Title: NAA15 N-terminal acetyltransferase A complex auxiliary subunit NAA15 in Arabidopsis thaliana [Q8VZM1]

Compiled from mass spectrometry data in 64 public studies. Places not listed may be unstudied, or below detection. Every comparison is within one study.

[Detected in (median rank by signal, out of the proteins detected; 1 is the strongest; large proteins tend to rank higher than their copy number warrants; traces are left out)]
cell suspension culture — #330 of 4800 (1 study)
mature pollen — #490 of 3700 (1 study)
whole plant — #770 of 4600 (5 studies, 500 to 1300)
dry seed — #750 of 2800 (1 study)
leaf epidermis — #900 of 3700 (1 study)
root — #1100 of 5700 (6 studies, 610 to 1200)
cultured cells — #870 of 3500 (3 studies, 520 to 940)
leaf — #830 of 2600 (10 studies, middle half 810 to 890)
seedling — #1100 of 4000 (19 studies, middle half 670 to 1400)
seed — #1600 of 7800 (1 study)
leaf epidermis (Arabidopsis thaliana with Fusarium graminearum) — #1100 of 3600 (1 study)
shoot — #1300 of 4400 (5 studies, 730 to 1500)
embryo — #880 of 1900 (1 study)
rosette — #1200 of 3100 (4 studies, 750 to 1700)
seedling (Arabidopsis thaliana with Actinacidiphila cocklensis) — #1200 of 2400 (1 study)
seedling (Arabidopsis thaliana with Actinacidiphila bryophytorum) — #1200 of 2400 (1 study)

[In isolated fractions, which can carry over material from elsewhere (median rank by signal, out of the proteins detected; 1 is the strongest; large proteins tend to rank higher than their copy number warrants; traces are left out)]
leaf, cell wall — #160 of 2300 (1 study)
cultured cells, clathrin-coated vesicles — #220 of 3400 (1 study)
cell suspension culture, soluble fraction — #720 of 6000 (1 study)
chloroplasts — #700 of 3700 (1 study)
inflorescence, nuclei-enriched extract — #690 of 3200 (1 study)
seed, monosomes — #1500 of 6300 (1 study)
seed, polysomes — #1500 of 5300 (1 study)

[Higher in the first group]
seeds of Arabidopsis thaliana Col-0 | 26 h vs 6 h after imbibition | 5.5-fold (n=3)
seeds of Arabidopsis thaliana accession Col-0 | imbibed (48 h) vs freshly harvested seeds, polysomal fraction | 3.5-fold (n=3)

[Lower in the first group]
leaves of Arabidopsis thaliana plants | hypk-1 mutant vs wild type | 1.8-fold (n=3)
leaves of Arabidopsis thaliana plants | hypk-3 mutant vs wild type | 2.5-fold (n=3)
seeds of Arabidopsis thaliana Col-0 | 48 h vs 26 h after imbibition | 1.7-fold (n=3)
seeds of Arabidopsis thaliana accession Cvi-0 vs seeds of Arabidopsis thaliana accession Col-0 | Cvi-0 vs Col-0, imbibed seeds, monosomal fraction | 2-fold (n=3)
seeds of Arabidopsis thaliana accession Cvi-0 vs seeds of Arabidopsis thaliana accession Col-0 | Cvi-0 vs Col-0, imbibed seeds, polysomal fraction | 2.1-fold (n=3)
Arabidopsis thaliana Col-0 plants | carbon starvation vs control with carbon | 1.6-fold (n=4)
Arabidopsis thaliana Col-0 plants | nitrogen starvation vs control with nitrogen | 3.6-fold (n=4)
Arabidopsis thaliana plants | carbon starvation vs control with carbon, in atg5 knockout | 5.2-fold (n=4)
Arabidopsis thaliana plants | nitrogen starvation vs control with nitrogen, in atg5 knockout | 3.9-fold (n=4); this study has 2 more such comparisons

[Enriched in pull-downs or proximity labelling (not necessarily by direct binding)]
anti-FLAG pull-downs from flowers of Arabidopsis thaliana | NRPD1-3xFLAG pull-down vs nrpd1-3 mutant without tag | 2.5-fold (n=3)
anti-GFP pull-downs from leaves of adult Arabidopsis thaliana plants inoculated with Pseudomonas syringae pv. tomato DC3000 hrcC- | YFP-RH3 pull-down vs untransformed control, Pst DC3000 hrcC- inoculated | 3.3-fold (n=3)
anti-GFP pull-downs from leaves of adult Arabidopsis thaliana plants inoculated with Pseudomonas syringae pv. tomato DC3000 (HopZ1a) | YFP-RH3 pull-down vs untransformed control, Pst DC3000 (HopZ1a) inoculated | 3.2-fold (n=3)
anti-HA immunoprecipitates from Arabidopsis thaliana seedlings | 3HA-FBW2 pull-down in ago1-27 mutant vs Col-0 control | quantified only in FBW2 in ago1-27 (n=4)
immunoprecipitates from mitochondria-enriched fractions of Arabidopsis thaliana seedlings | RPL18 pull-down vs Col-0 control | quantified only in RPL18 IP (n=2)
shoots of 3-week-old Arabidopsis thaliana seedlings | 5PCP-InsP5 bead pull-down vs control beads | 280-fold (n=2)